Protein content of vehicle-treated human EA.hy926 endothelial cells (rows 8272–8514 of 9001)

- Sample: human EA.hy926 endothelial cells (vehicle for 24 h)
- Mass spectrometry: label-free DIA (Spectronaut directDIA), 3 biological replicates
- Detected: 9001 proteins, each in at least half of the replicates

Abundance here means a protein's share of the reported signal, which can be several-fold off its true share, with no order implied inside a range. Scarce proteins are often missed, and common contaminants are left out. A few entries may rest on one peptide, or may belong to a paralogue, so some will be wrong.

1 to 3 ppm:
Gene name	Accession	Name
A0A384MDZ8	A0A384MDZ8	aldehyde dehydrogenase (NAD(+))
A8K8Y5	A8K8Y5	cDNA FLJ78762, highly similar to Homo sapiens zinc finger protein 224, mRNA
ACBD4	A0A0S2Z5Q0	Acyl-CoA binding domain containing 4 isoform 3
ACCS	Q96QU6	1-aminocyclopropane-1-carboxylate synthase-like protein 1
ACTR1B	P42025	Beta-centractin
ADAM22	Q9P0K1	Disintegrin and metalloproteinase domain-containing protein 22
ADAMTS7	Q9UKP4	A disintegrin and metalloproteinase with thrombospondin motifs 7
ADAR	A0A3B3IRQ9	Double-stranded RNA-specific adenosine deaminase
ADGRG6	Q86SQ4	Adhesion G-protein coupled receptor G6
AGTPBP1	Q9UPW5	Cytosolic carboxypeptidase 1
AK9	Q5TCS8	Adenylate kinase 9
AKNA	Q7Z591	Microtubule organization protein AKNA
ALX1	Q15699	ALX homeobox protein 1
ANGPTL2	Q9UKU9	Angiopoietin-related protein 2
ANKH	Q9HCJ1	Mineralization regulator ANKH
ANKRD12	Q6UB98	Ankyrin repeat domain-containing protein 12
ARG2	P78540	Arginase-2, mitochondrial
ARHGAP22	Q7Z5H3	Rho GTPase-activating protein 22
ARMCX4	Q5H9R4	Armadillo repeat-containing X-linked protein 4
ASB3	Q9Y575	Ankyrin repeat and SOCS box protein 3
AXIN1	O15169	Axin-1
B3GNT9	Q6UX72	UDP-GlcNAc:betaGal beta-1,3-N-acetylglucosaminyltransferase 9
B3KPC1	B3KPC1	Protein pelota homolog
B4DLV5	B4DLV5	cDNA FLJ57161, highly similar to Guanine nucleotide-binding protein subunit beta 4
B4E2S2	B4E2S2	Poly [ADP-ribose] polymerase
BAZ2B	Q9UIF8	Bromodomain adjacent to zinc finger domain protein 2B
BCOR	Q6W2J9	BCL-6 corepressor
BICRAL	Q6AI39	BRD4-interacting chromatin-remodeling complex-associated protein-like
BTBD8	Q5XKL5	BTB/POZ domain-containing protein 8
BTN2A1	Q7KYR7	Butyrophilin subfamily 2 member A1
C1RL	Q9NZP8	Complement C1r subcomponent-like protein
C2CD3	Q4AC94	C2 domain-containing protein 3
C8orf82	Q6P1X6	UPF0598 protein C8orf82
CC2D2A	Q9P2K1	Coiled-coil and C2 domain-containing protein 2A
CCDC102B	Q68D86	Coiled-coil domain-containing protein 102B
CCDC77	Q9BR77	Coiled-coil domain-containing protein 77
CCDC82	Q8N4S0	Coiled-coil domain-containing protein 82
CCM2	Q9BSQ5	Cerebral cavernous malformations 2 protein
CEP170P1	Q96L14	Cep170-like protein
CHSY3	Q70JA7	Chondroitin sulfate synthase 3
CNTRL	Q7Z7A1	Centriolin
COMMD1	Q8N668	COMM domain-containing protein 1
CPNE7	Q9UBL6	Copine-7
CRYL1	Q9Y2S2	Lambda-crystallin homolog
CTXN1	P60606	Cortexin-1
CUL9	Q8IWT3	Cullin-9
CYP51A1	Q16850	Lanosterol 14-alpha demethylase
DCAF4	Q8WV16	DDB1- and CUL4-associated factor 4
DENND11	A4D1U4	DENN domain-containing protein 11
DES	P17661	Desmin
DGKD	Q16760	Diacylglycerol kinase delta
DGKH	Q86XP1	Diacylglycerol kinase eta
DNAI3	Q8IWG1	Dynein axonemal intermediate chain 3
DNAJC15	Q9Y5T4	DnaJ homolog subfamily C member 15
DONSON	Q9NYP3	Protein downstream neighbor of Son
DOP1A	Q5JWR5	Protein DOP1A
DPH7	Q9BTV6	Diphthine methyltransferase
DUSP1	P28562	Dual specificity protein phosphatase 1
DUSP4	Q13115	Dual specificity protein phosphatase 4
E2F7	Q96AV8	Transcription factor E2F7
E2F8	A0AVK6	Transcription factor E2F8
E4F1	Q66K89	Transcription factor E4F1
ENOX2	Q16206	Ecto-NOX disulfide-thiol exchanger 2
F2R	P25116	Proteinase-activated receptor 1
F4ZW66	F4ZW66	NF110b
FAM118A	Q9NWS6	Protein FAM118A
FAM174B	Q3ZCQ3	Membrane protein FAM174B
FAM222B	Q8WU58	Protein FAM222B
FANCC	Q00597	Fanconi anemia group C protein
FBLN1	P23142	Fibulin-1
FBXL14	Q8N1E6	F-box/LRR-repeat protein 14
FBXL20	Q96IG2	F-box/LRR-repeat protein 20
FBXL8	Q96CD0	F-box/LRR-repeat protein 8
FBXO21	O94952	F-box only protein 21
FBXW5	Q969U6	F-box/WD repeat-containing protein 5
FCGRT	P55899	IgG receptor FcRn large subunit p51
FMN1	Q68DA7	Formin-1
G6PC3	Q9BUM1	Glucose-6-phosphatase 3
GALT	A0A0S2Z4I0	Galactose-1-phosphate uridylyltransferase
GAS7	O60861	Growth arrest-specific protein 7
GAS8	O95995	Dynein regulatory complex subunit 4
GINM1	Q9NU53	Glycoprotein integral membrane protein 1
GLI4	P10075	Zinc finger protein GLI4
GLUL	P15104	Glutamine synthetase
GLYCTK	Q8IVS8	Glycerate kinase
GPBP1L1	Q9HC44	Vasculin-like protein 1
GPC1	P35052	Glypican-1
GPR108	Q9NPR9	Protein GPR108
GPRASP2	Q96D09	G-protein coupled receptor-associated sorting protein 2
GRAMD4	Q6IC98	GRAM domain-containing protein 4
GSE1	Q14687	Genetic suppressor element 1
GUK1	Q16774	Guanylate kinase
H2AC21	Q8IUE6	Histone H2A type 2-B
HASPIN	Q8TF76	Serine/threonine-protein kinase haspin
HECA	Q9UBI9	Headcase protein homolog
HELB	Q8NG08	DNA helicase B
HES1	Q14469	Transcription factor HES-1
HSD17B7	P56937	3-keto-steroid reductase/17-beta-hydroxysteroid dehydrogenase 7
HSPB8	Q9UJY1	Heat shock protein beta-8
HVCN1	Q96D96	Voltage-gated hydrogen channel 1
HYLS1	Q96M11	Centriolar and ciliogenesis-associated protein HYLS1
IFIH1	Q9BYX4	Interferon-induced helicase C domain-containing protein 1
IPPK	Q9H8X2	Inositol-pentakisphosphate 2-kinase
ITGBL1	O95965	Integrin beta-like protein 1
KAT5	Q92993	Histone acetyltransferase KAT5
KAT6B	Q8WYB5	Histone acetyltransferase KAT6B
KIAA0513	O60268	Uncharacterized protein KIAA0513
KMT2E	Q8IZD2	Inactive histone-lysine N-methyltransferase 2E
KPTN	Q9Y664	KICSTOR complex protein kaptin
LAMC2	Q13753	Laminin subunit gamma-2
LMBR1	Q8WVP7	Limb region 1 protein homolog
LMTK2	Q8IWU2	Serine/threonine-protein kinase LMTK2
LRP4	O75096	Low-density lipoprotein receptor-related protein 4
MAGED4	Q96JG8	Melanoma-associated antigen D4
MANBAL	Q9NQG1	Protein MANBAL
MAPK8IP3	Q9UPT6	C-Jun-amino-terminal kinase-interacting protein 3
MATN3	O15232	Matrilin-3
MDFIC	Q9P1T7	MyoD family inhibitor domain-containing protein
MEGF8	Q7Z7M0	Multiple epidermal growth factor-like domains protein 8
MEX3C	Q5U5Q3	RNA-binding E3 ubiquitin-protein ligase MEX3C
MFSD12	Q6NUT3	Major facilitator superfamily domain-containing protein 12
Mgu	P10746	Uroporphyrinogen-III synthase
MMACHC	Q9Y4U1	Cyanocobalamin reductase / alkylcobalamin dealkylase
MORC4	Q8TE76	MORC family CW-type zinc finger protein 4
MTBP	Q96DY7	Mdm2-binding protein
MYO19	Q96H55	Unconventional myosin-XIX
MYRIP	Q8NFW9	Rab effector MyRIP
N4BP2	Q86UW6	NEDD4-binding protein 2
NAB1	Q13506	NGFI-A-binding protein 1
NFIX	Q14938	Nuclear factor 1 X-type
NHEJ1	Q9H9Q4	Non-homologous end-joining factor 1
NLRC5	Q86WI3	Protein NLRC5
NUDT12	Q9BQG2	NAD-capped RNA hydrolase NUDT12
NUS1	Q96E22	Dehydrodolichyl diphosphate synthase complex subunit NUS1
PALB2	Q86YC2	Partner and localizer of BRCA2
PARD3B	Q8TEW8	Partitioning defective 3 homolog B
PARP10	Q53GL7	Protein mono-ADP-ribosyltransferase PARP10
PBX1	P40424	Pre-B-cell leukemia transcription factor 1
PCDH12	Q9NPG4	Protocadherin-12
PCGF5	Q86SE9	Polycomb group RING finger protein 5
PDSS1	Q5T2R2	All trans-polyprenyl-diphosphate synthase PDSS1
PEG10	Q86TG7	Retrotransposon-derived protein PEG10
PEX26	Q7Z412	Peroxisome assembly protein 26
PGBD1	Q96JS3	PiggyBac transposable element-derived protein 1
PHF6	Q8IWS0	PHD finger protein 6
PKNOX1	P55347	Homeobox protein PKNOX1
PLD6	Q8N2A8	Mitochondrial cardiolipin hydrolase
PPARG	P37231	Peroxisome proliferator-activated receptor gamma
PPIL6	H0Y7C3	Peptidyl-prolyl cis-trans isomerase
PPP1R13B	Q96KQ4	Apoptosis-stimulating of p53 protein 1
PRICKLE3	O43900	Prickle planar cell polarity protein 3
PRR14L	Q5THK1	Protein PRR14L
PSRC1	Q6PGN9	Proline/serine-rich coiled-coil protein 1
PTCD2	Q8WV60	Pentatricopeptide repeat-containing protein 2, mitochondrial
PTPDC1	A2A3K4	Protein tyrosine phosphatase domain-containing protein 1
PWWP3A	Q2TAK8	PWWP domain-containing DNA repair factor 3A
Q86SZ0	Q86SZ0	Full-length cDNA clone CS0DK012YO09 of HeLa cells of Homo sapiens (human)
Q96GD7	Q96GD7	CSDA protein
Q9HD57	Q9HD57	Uncharacterized gastric protein YA42P
RAB36	O95755	Ras-related protein Rab-36
RAD54L	Q92698	DNA repair and recombination protein RAD54-like
RAPGEF3	O95398	Rap guanine nucleotide exchange factor 3
RASSF2	P50749	Ras association domain-containing protein 2
RBBP8	Q99708	DNA endonuclease RBBP8
REPS2	Q8NFH8	RalBP1-associated Eps domain-containing protein 2
RGMB	Q6NW40	Repulsive guidance molecule B
RIMS1	Q86UR5	Regulating synaptic membrane exocytosis protein 1
RLIM	Q9NVW2	E3 ubiquitin-protein ligase RLIM
RNASE1	P07998	Ribonuclease pancreatic
RNF166	Q96A37	E3 ubiquitin-protein ligase RNF166
RSRC1	Q96IZ7	Serine/Arginine-related protein 53
RSRP1	Q9BUV0	Arginine/serine-rich protein 1
RTL6	Q6ICC9	Retrotransposon Gag-like protein 6
RUNX1	Q01196	Runt-related transcription factor 1
RWDD3	Q9Y3V2	RWD domain-containing protein 3
SAMD13	Q5VXD3	Sterile alpha motif domain-containing protein 13
SBNO2	Q9Y2G9	Protein strawberry notch homolog 2
SEL1L3	Q68CR1	Protein sel-1 homolog 3
SERINC5	Q86VE9	Serine incorporator 5
SHB	Q15464	SH2 domain-containing adapter protein B
SHQ1	Q6PI26	Protein SHQ1 homolog
SIRT7	Q9NRC8	NAD-dependent protein deacetylase sirtuin-7
SLC39A7	Q92504	Zinc transporter SLC39A7
SLC7A11	Q9UPY5	Cystine/glutamate transporter
SMARCA2	P51531	SWI/SNF-related matrix-associated actin-dependent regulator of chromatin subfamily A member 2
SMOX	Q9NWM0	Spermine oxidase
SMURF1	Q9HCE7	E3 ubiquitin-protein ligase SMURF1
SNAPC2	Q13487	snRNA-activating protein complex subunit 2
SNPH	O15079	Syntaphilin
SNTA1	Q13424	Alpha-1-syntrophin
SNX25	Q9H3E2	Sorting nexin-25
SOWAHC	Q53LP3	Ankyrin repeat domain-containing protein SOWAHC
SOX18	P35713	Transcription factor SOX-18
SP4	Q02446	Transcription factor Sp4
SREK1IP1	Q8N9Q2	Protein SREK1IP1
SRPX2	O60687	Sushi repeat-containing protein SRPX2
ST3GAL4	Q11206	CMP-N-acetylneuraminate-beta-galactosamide-alpha-2,3-sialyltransferase 4
STEAP2	Q8NFT2	Metalloreductase STEAP2
STIMATE	Q86TL2	Store-operated calcium entry regulator STIMATE
STK17B	O94768	Serine/threonine-protein kinase 17B
STK32C	Q86UX6	Serine/threonine-protein kinase 32C
TADA2B	Q86TJ2	Transcriptional adapter 2-beta
TATDN3	Q17R31	Deoxyribonuclease TATDN3
TAZ	A0A494C004	Tafazzin family protein
TBC1D10A	Q9BXI6	TBC1 domain family member 10A
TCEANC2	Q96MN5	Transcription elongation factor A N-terminal and central domain-containing protein 2
TEAD3	A0A7P0SNI2	Transcriptional enhancer factor TEF-5
TMC7	Q7Z402	Transmembrane channel-like protein 7
TMEM184B	Q9Y519	Transmembrane protein 184B
TNNI3	K7EJP0	Troponin I3, cardiac type
TOR2A	Q5JU69	Torsin-2A
TPST2	O60704	Protein-tyrosine sulfotransferase 2
TRAIP	Q9BWF2	E3 ubiquitin-protein ligase TRAIP
TRAK1	Q9UPV9	Trafficking kinesin-binding protein 1
TRIM39	Q9HCM9	E3 ubiquitin-protein ligase TRIM39
TRMT12	Q53H54	tRNA wybutosine-synthesizing protein 2 homolog
TTC31	Q49AM3	Tetratricopeptide repeat protein 31
TTLL4	Q14679	Tubulin monoglutamylase TTLL4
UBR3	Q6ZT12	E3 ubiquitin-protein ligase UBR3
UBTD2	Q8WUN7	Ubiquitin domain-containing protein 2
UQCC6	Q69YU5	Ubiquinol-cytochrome c reductase complex assembly factor 6
VCF1	Q969W3	Protein VCF1
VPS13B	Q7Z7G8	Intermembrane lipid transfer protein VPS13B
VPS54	Q9P1Q0	Vacuolar protein sorting-associated protein 54
XRCC2	O43543	DNA repair protein XRCC2
ZBED6	P86452	Zinc finger BED domain-containing protein 6
ZC3H8	Q8N5P1	Zinc finger CCCH domain-containing protein 8
ZDHHC8	Q9ULC8	Palmitoyltransferase ZDHHC8
ZFP62	Q8NB50	Zinc finger protein 62 homolog
ZFP90	Q8TF47	Zinc finger protein 90 homolog
ZHX1	Q9UKY1	Zinc fingers and homeoboxes protein 1
ZHX3	Q9H4I2	Zinc fingers and homeoboxes protein 3
ZMAT3	Q9HA38	Zinc finger matrin-type protein 3
ZNF106	Q9H2Y7	Zinc finger protein 106
ZNF131	P52739	Zinc finger protein 131
ZNF133	P52736	Zinc finger protein 133
ZNF182	P17025	Zinc finger protein 182
ZNF217	O75362	Zinc finger protein 217
ZNF335	Q9H4Z2	Zinc finger protein 335
ZNF417/ZNF587	Q8TAU3	Zinc finger protein 417
ZNF526	Q8TF50	Zinc finger protein 526
ZNF70	Q9UC06	Zinc finger protein 70
ZNF740	Q8NDX6	Zinc finger protein 740